# GPX1, Glutathione peroxidase 1 in Bos taurus

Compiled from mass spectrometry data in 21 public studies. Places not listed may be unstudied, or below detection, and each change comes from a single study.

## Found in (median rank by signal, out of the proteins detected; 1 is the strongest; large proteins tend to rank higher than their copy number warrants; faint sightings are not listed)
- submandibular gland  no. 81 of 3100 (1 study)
- cumulus cells  no. 110 of 2100 (1 study)
- rumen wall  no. 97 of 560 (1 study)
- liver  no. 170 of 720 (1 study)
- corpus luteum  no. 260 of 1700 (1 study)
- testis  no. 510 of 4400 (1 study)
- kidney  no. 620 of 5200 (1 study)
- anterior pituitary  no. 620 of 3800 (1 study)
- oocytes  no. 280 of 560 (1 study)
- rumen epithelium  no. 700 of 3000 (1 study)
- milk somatic cells  no. 500 of 1500 (1 study)
- skeletal muscle  no. 400 of 940 (1 study)
- vitreous humor  no. 640 of 1200 (1 study)
- arcuate nucleus  no. 1300 of 4300 (1 study)
- 4-6 cell embryo  no. 1100 of 1600 (1 study)
- blastocyst  no. 1500 of 2300 (1 study)

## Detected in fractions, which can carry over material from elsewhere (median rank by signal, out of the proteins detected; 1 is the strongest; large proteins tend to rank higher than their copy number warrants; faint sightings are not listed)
- oviduct, decellularized extracellular matrix  no. 190 of 2500 (1 study)
- heart, mitochondria  no. 270 of 3500 (1 study)
- ovarian cortex, decellularized extracellular matrix  no. 220 of 1900 (1 study)
- ovarian medulla, decellularized extracellular matrix  no. 240 of 2200 (1 study)
- endometrium, decellularized extracellular matrix  no. 250 of 1900 (1 study)

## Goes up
- heat inactivation after EV depletion vs no heat inactivation, in small extracellular vesicles isolated by ultracentrifugation from foetal bovine serum: 2.5× (n=3)
- heat inactivation after EV depletion vs heat inactivation before EV depletion, in small extracellular vesicles isolated by ultracentrifugation from foetal bovine serum: 1.7× (n=3)
- conventional differentiation medium vs undifferentiated myoblasts in myoblast medium, in primary bovine myoblast lines derived from skeletal muscle and expanded in culture: 1.7× (n=2)

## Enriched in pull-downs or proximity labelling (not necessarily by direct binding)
- anti-alpha4s pull-down vs OX8 control antibody pull-down, in immunoprecipitates from bovine testis: 7.6× (n=4)

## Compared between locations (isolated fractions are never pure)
- endometrium vs oviduct, in Bos taurus decellularized extracellular matrix: 1.8× lower (n=10)
- outer cortex region 2 vs inner cortex, in insoluble fraction of lens cortex fiber cells from bovine lenses: 1.8× lower (n=4)